## LPU83_1907 Soluble pyridine nucleotide transhydrogenase in Rhizobium favelukesii [W6RFV7]

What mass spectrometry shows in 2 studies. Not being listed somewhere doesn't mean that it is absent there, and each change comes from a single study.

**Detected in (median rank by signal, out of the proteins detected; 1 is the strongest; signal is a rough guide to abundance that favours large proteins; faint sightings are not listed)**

cultured cells; #1000 of 3300 (1 study)

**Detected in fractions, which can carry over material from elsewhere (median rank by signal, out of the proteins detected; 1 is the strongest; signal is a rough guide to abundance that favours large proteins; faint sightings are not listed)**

cultured cells, membranes; #280 of 2800 (1 study)
cultured cells, cytosol; #470 of 1800 (1 study)